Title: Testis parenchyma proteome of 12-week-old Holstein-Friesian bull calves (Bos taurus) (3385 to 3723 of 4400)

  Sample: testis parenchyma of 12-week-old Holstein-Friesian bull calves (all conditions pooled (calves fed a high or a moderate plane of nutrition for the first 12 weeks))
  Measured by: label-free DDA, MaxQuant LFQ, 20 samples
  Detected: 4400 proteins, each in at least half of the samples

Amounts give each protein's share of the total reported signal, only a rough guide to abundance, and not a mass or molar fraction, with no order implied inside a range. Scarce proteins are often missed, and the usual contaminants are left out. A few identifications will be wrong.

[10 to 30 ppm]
gene_name	description
AARD	Uncharacterized protein
ACACA	Acetyl-CoA carboxylase 1
ACYP1	Acylphosphatase-1
ADAMTS7	Uncharacterized protein
ALG1	Uncharacterized protein
AMDHD1	Probable imidazolonepropionase
ANKMY2	Ankyrin repeat and MYND domain-containing protein 2
ANKRD44	Uncharacterized protein
AOX1	Aldehyde oxidase 1
ARHGEF10	Uncharacterized protein
ARMT1	Damage-control phosphatase ARMT1
ARRB1	Beta-arrestin-1
ATL2	Uncharacterized protein
ATP6V0A1	V-type proton ATPase 116 kDa subunit a 1
ATXN3	Uncharacterized protein
B4GALT4	UDP-Gal:betaGlcNAc beta 1,4-galactosyltransferase, polypeptide 4
BLOC1S1	Biogenesis of lysosome-related organelles complex 1 subunit 1
BRCC3	Lys-63-specific deubiquitinase BRCC36
BZW2	BZW2 protein
C14H8orf59	Ribosomal biogenesis factor
C16orf62	Uncharacterized protein
C1R	Complement component 1, r subcomponent
C2	Complement C2
CAMSAP2	Uncharacterized protein
CASC3	Protein CASC3
CBFB	Uncharacterized protein
CCDC51	Mitochondrial potassium channel
CD109	Uncharacterized protein
CD40	Tumor necrosis factor receptor superfamily member 5
CD48	CD48 molecule
CDC40	Uncharacterized protein
CDK11B	Uncharacterized protein
CDS2	Phosphatidate cytidylyltransferase 2
CFL2	Cofilin-2
CNOT2	Uncharacterized protein
CNOT9	CCR4-NOT transcription complex subunit 9
COASY	Uncharacterized protein
COL4A5	Uncharacterized protein
COL4A6	Uncharacterized protein
COMMD10	COMMD10 protein
COMMD6	COMM domain-containing protein 6
COMMD7	COMM domain-containing protein 7
COPG2	Coatomer subunit gamma-2
COX19	Cytochrome c oxidase assembly protein COX19
CPXM1	CPXM1 protein
CSTF2T	Uncharacterized protein
CTSH	Pro-cathepsin H
DAAM1	Dishevelled associated activator of morphogenesis 1
DDX18	RNA helicase
DHX8	Uncharacterized protein
DNAJC19	Mitochondrial import inner membrane translocase subunit TIM14
DPF3	Uncharacterized protein
DPP9	Uncharacterized protein
DRG1	Developmentally-regulated GTP-binding protein 1
DSG2	Uncharacterized protein
DTD1	D-aminoacyl-tRNA deacylase 1
EFL1	Uncharacterized protein
EPSTI1	Uncharacterized protein
EXOC3	Exocyst complex component 3
EXOC7	Uncharacterized protein
EXOG	Uncharacterized protein
F6RR15	Uncharacterized protein
FAM134A	Reticulophagy regulator family member 2
FAM134C	Reticulophagy regulator family member 3
FARP1	Uncharacterized protein
FBLIM1	Filamin-binding LIM protein 1
FGL2	Fibroleukin
FHIP2A	FHF complex subunit HOOK interacting protein 2A
FMNL2	Uncharacterized protein
GAB4	Uncharacterized protein
GAK	Uncharacterized protein
GALT	Galactose-1-phosphate uridylyltransferase
GLMN	Uncharacterized protein
GNAI1	Guanine nucleotide-binding protein G(i) subunit alpha-1
GNL3	Uncharacterized protein
GORASP1	Uncharacterized protein
GOSR1	Golgi SNAP receptor complex member 1
GPATCH11	G patch domain-containing protein 11
GSTZ1	Uncharacterized protein
GTF2E1	General transcription factor IIE subunit 1
GTF3C2	Uncharacterized protein
GYS1	Glycogen [starch] synthase, muscle
HMGCL	Hydroxymethylglutaryl-CoA lyase, mitochondrial
HSCB	Uncharacterized protein
HSPA14	Heat shock 70 kDa protein 14
HTATIP2	HIV-1 Tat interactive protein 2, 30kDa
HYPK	Uncharacterized protein
IGF1R	Insulin-like growth factor 1 receptor
ILVBL	2-hydroxyacyl-CoA lyase 2
INPPL1	Uncharacterized protein
ITGA5	Integrin alpha-5
JAM2	JAM2 protein
KIAA1671	Uncharacterized protein
KIF2A	Kinesin-like protein KIF2A
KPNA3	Importin subunit alpha
LIPA	Lipase
LNPK	Uncharacterized protein
LOC100139208	LOC100139208 protein
LOC507055	GB1/RHD3-type G domain-containing protein
LOC515676	Uncharacterized protein
LPIN2	Uncharacterized protein
LRBA	Uncharacterized protein
LSM1	U6 snRNA-associated Sm-like protein LSm1
LZTS1	Uncharacterized protein
MAP3K7IP1	MAP3K7IP1 protein
MAP7D1	Uncharacterized protein
MAPKAPK2	Uncharacterized protein
MAT2B	Methionine adenosyltransferase 2 subunit beta
MBD3	Uncharacterized protein
MED19	MED19 protein
MED22	Mediator of RNA polymerase II transcription subunit 22
MED8	Uncharacterized protein
METAP1	Methionine aminopeptidase 1
MINPP1	Uncharacterized protein
MORF4L2	MORF4L2 protein
MPDU1	Mannose-P-dolichol utilization defect 1
MPHOSPH8	Uncharacterized protein
MRPL1	Large ribosomal subunit protein uL1m
MRPL13	Large ribosomal subunit protein uL13m
MRPL32	Large ribosomal subunit protein bL32m
MRPL58	Large ribosomal subunit protein mL62
MRTO4	mRNA turnover protein 4 homolog
MSH3	Uncharacterized protein
MYG1	MYG1 exonuclease
MYH14	Uncharacterized protein
NACC1	Uncharacterized protein
NCOA2	Uncharacterized protein
NCOR1	Uncharacterized protein
NDEL1	Uncharacterized protein
NFYC	Nuclear transcription factor Y subunit gamma
NLE1	Notchless protein homolog 1
NOL7	Nucleolar protein 7, 27kDa
NRP1	Neuropilin
NT5C	Uncharacterized protein
NUBP2	Cytosolic Fe-S cluster assembly factor NUBP2
NUDT3	Diphosphoinositol polyphosphate phosphohydrolase 1
NUP205	Uncharacterized protein
PCIF1	Uncharacterized protein
PDIA2	Uncharacterized protein
PELP1	Uncharacterized protein
PHLDB2	Uncharacterized protein
PIK3R1	Phosphatidylinositol 3-kinase regulatory subunit alpha
PKIB	cAMP-dependent protein kinase inhibitor
PLIN2	Perilipin-2
PPP1R8	Nuclear inhibitor of protein phosphatase 1
PPP2R5D	Uncharacterized protein
PPP4R3A	Uncharacterized protein
PPP6C	Serine/threonine-protein phosphatase
PRKAG1	5'-AMP-activated protein kinase subunit gamma-1
PRPF18	Pre-mRNA-splicing factor 18
PRR15	Uncharacterized protein
PRUNE1	Exopolyphosphatase PRUNE1
PTCD3	Small ribosomal subunit protein mS39
PTGES2	Prostaglandin E synthase 2
RAB11FIP3	Uncharacterized protein
RAD23A	UV excision repair protein RAD23 homolog A
RALGPS2	Uncharacterized protein
RAPH1	Uncharacterized protein
RBBP6	Uncharacterized protein
RBKS	Ribokinase
RBM5	RNA-binding protein 5
RBX1	E3 ubiquitin-protein ligase RBX1
RHOT2	Mitochondrial Rho GTPase 2
RNF126	E3 ubiquitin-protein ligase RNF126
RNMT	mRNA cap guanine-N7 methyltransferase
RPS6KA1	Ribosomal protein S6 kinase
SAP30BP	SAP30 binding protein
SARS2	Serine--tRNA ligase, mitochondrial
SCAF8	Uncharacterized protein
SELENOS	Selenoprotein S
SF3B5	Splicing factor 3B subunit 5
SFXN2	Sideroflexin-2
SGCD	Uncharacterized protein
SHROOM4	Uncharacterized protein
SLC12A7	Uncharacterized protein
SMARCC1	Uncharacterized protein
SMARCD2	SWI/SNF-related matrix-associated actin-dependent regulator of chromatin subfamily D member 2
SMS	Spermine synthase
SNX15	Sorting nexin-15
SORBS2	Sorbin and SH3 domain containing 2
SP3	Uncharacterized protein
SRM	Uncharacterized protein
ST3GAL-IV	Alpha2,3-sialyltransferase
STXBP2	Uncharacterized protein
SYNE1	Uncharacterized protein
TAOK3	Uncharacterized protein
TLE1	Uncharacterized protein
TPBG	Uncharacterized protein
TRAPPC4	Trafficking protein particle complex subunit 4
TRIP6	Thyroid receptor-interacting protein 6
TTC33	Uncharacterized protein
TTC4	Tetratricopeptide repeat protein 4
TUBB3	Tubulin beta-3 chain
TWSG1	Twisted gastrulation homolog 1 (Drosophila)
TXNDC15	Uncharacterized protein
UBE2E3	Ubiquitin-conjugating enzyme E2 E3
UBLCP1	Ubiquitin-like domain-containing CTD phosphatase 1
UCKL1	Uridine-cytidine kinase
UFSP2	Uncharacterized protein
UNC119B	Uncharacterized protein
VASN	Uncharacterized protein
VIPAS39	Spermatogenesis-defective protein 39 homolog
WDFY1	WD repeat and FYVE domain-containing protein 1
WIZ	Uncharacterized protein
XRN2	Uncharacterized protein
ZDHHC5	Palmitoyltransferase ZDHHC5
ZEB2	Uncharacterized protein
ZMYND8	Uncharacterized protein

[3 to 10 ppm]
symbol	name
AASDHPPT	Uncharacterized protein
ABHD12	Lysophosphatidylserine lipase ABHD12
ACE	Angiotensin-converting enzyme
ADAMTS17	Uncharacterized protein
AGK	AGK protein
ANKRD2	Uncharacterized protein
AP1S2	AP-1 complex subunit sigma-2
ARL1	ADP-ribosylation factor-like protein 1
ARL15	ADP-ribosylation factor-like protein 15
ARL2	ADP-ribosylation factor-like protein 2
ARL8B	ADP-ribosylation factor-like protein 8B
BOP1	Ribosome biogenesis protein BOP1
C10H14ORF1	Chromosome 14 open reading frame 1 ortholog
C11orf68	UPF0696 protein C11orf68 homolog
CAMKK2	Calcium/calmodulin-dependent protein kinase kinase 2, beta
CCDC88A	Uncharacterized protein
CEP135	Uncharacterized protein
CHMP2A	Chromatin modifying protein 2A
CHMP7	CHMP7 protein
COL9A2	Uncharacterized protein
CSTF3	Uncharacterized protein
CYP7B1	Uncharacterized protein
DCLK1	DCLK1 protein
DCTN6	Dynactin subunit 6
DHODH	Dihydroorotate dehydrogenase (quinone), mitochondrial
DHRS4	Dehydrogenase/reductase SDR family member 4
DMD	DMD protein
DNAJB12	DnaJ homolog subfamily B member 12
DNAJC1	Uncharacterized protein
DNAJC13	Uncharacterized protein
DTNBP1	Dysbindin
E1BH27	Uncharacterized protein
E1BJ42	Uncharacterized protein
EIF2B1	Translation initiation factor eIF2B subunit alpha
EML2	Uncharacterized protein
ENOSF1	Mitochondrial enolase superfamily member 1
EPB41L5	Band 4.1-like protein 5
EPHA2	Uncharacterized protein
FAM120C	Uncharacterized protein
FAM162A	Protein FAM162A
FAM45A	FAM45A protein
FGFR1	Fibroblast growth factor receptor
FITM2	Acyl-coenzyme A diphosphatase FITM2
FOXK2	Uncharacterized protein
FYB	FYB protein
GALNS	Uncharacterized protein
GEMIN6	Gem-associated protein 6
GNB4	GNB4 protein
GPLD1	Phosphatidylinositol-glycan-specific phospholipase D
GTF3C6	Uncharacterized protein
H1-1	Histone H1.1
HDAC6	Histone deacetylase
HOPX	Homeodomain-only protein
HSPBP1	HSPA (Heat shock 70kDa) binding protein, cytoplasmic cochaperone 1
IDE	Insulin-degrading enzyme
INIP	SOSS complex subunit C
INTS12	Integrator complex subunit 12
IPO11	Uncharacterized protein
IRF1	Interferon regulatory factor 1
KDM3B	Uncharacterized protein
KIAA0319L	Uncharacterized protein
KIT	Mast/stem cell growth factor receptor Kit
LCN2	Uncharacterized protein
LMCD1	LIM and cysteine-rich domains protein 1
MBD1	Methyl-CpG binding domain protein 1
MDM1	Uncharacterized protein
MED10	Mediator of RNA polymerase II transcription subunit 10
MED9	Mediator of RNA polymerase II transcription subunit 9
MMRN2	Uncharacterized protein
MRPL39	Mitochondrial ribosomal protein L39
MRPL44	Large ribosomal subunit protein mL44
MRPS27	Small ribosomal subunit protein mS27
MSI1	Uncharacterized protein
MTA1	Uncharacterized protein
MTMR3	Uncharacterized protein
MYO18A	Uncharacterized protein
MZT2	Mitotic-spindle organizing protein 2
N4BP2	Uncharacterized protein
NAV1	Uncharacterized protein
NCBP3	Uncharacterized protein
NDE1	NDE1 protein
NDUFA11	NADH dehydrogenase [ubiquinone] 1 alpha subcomplex subunit 11
NDUFAF4	NADH dehydrogenase [ubiquinone] 1 alpha subcomplex assembly factor 4
NIPBL	Uncharacterized protein
NIT1	Deaminated glutathione amidase
NT5C3	5-nucleotidase
NT5C3B	5-nucleotidase
NT5DC2	Uncharacterized protein
NUDT16	U8 snoRNA-decapping enzyme
NUP85	Nuclear pore complex protein Nup85
OARD1	ADP-ribose glycohydrolase OARD1
OGT	OGT protein
OMD	Osteomodulin
OSBPL9	Oxysterol-binding protein
PALMD	Palmdelphin
PECAM1	Platelet endothelial cell adhesion molecule
PGLYRP2	Uncharacterized protein
PHF23	PHD finger protein 23
PLCXD3	PI-PLC X domain-containing protein 3
PLEKHA2	Pleckstrin homology domain-containing family A member 2
PLXNA1	Uncharacterized protein
POLDIP2	DNA polymerase delta interacting protein 2
POLR2L	DNA-directed RNA polymerases I, II, and III subunit RPABC5
PRKRA	Interferon-inducible double-stranded RNA-dependent protein kinase activator A
PRPF38B	Uncharacterized protein
PSTPIP1	Uncharacterized protein
PTPRA	Receptor-type tyrosine-protein phosphatase
PWWP3A	PWWP domain-containing DNA repair factor 3A
RECS1	PP1201 protein
RNASEH2C	Ribonuclease H2 subunit C
RTF2	Replication termination factor 2
SAP130	Uncharacterized protein
SCARA5	Scavenger receptor class A member 5
SEC23B	Protein transport protein Sec23B
SENP7	Sentrin-specific protease 7
SGCB	Beta-sarcoglycan
SIN3B	Uncharacterized protein
SLC9A1	Sodium/hydrogen exchanger 1
SMARCB1	SWI/SNF-related matrix-associated actin-dependent regulator of chromatin subfamily B member 1
STAG2	Uncharacterized protein
SZRD1	SUZ RNA-binding domain-containing
TBC1D9B	Uncharacterized protein
TCF12	Uncharacterized protein
TMBIM6	Bax inhibitor 1
TOM1L1	Uncharacterized protein
TPPP	Tubulin polymerization-promoting protein
TRIP12	E3 ubiquitin-protein ligase TRIP12
TXNDC9	Thioredoxin domain-containing protein 9
UBE4B	UBE4B protein
XPC	Uncharacterized protein
ZKSCAN1	Uncharacterized protein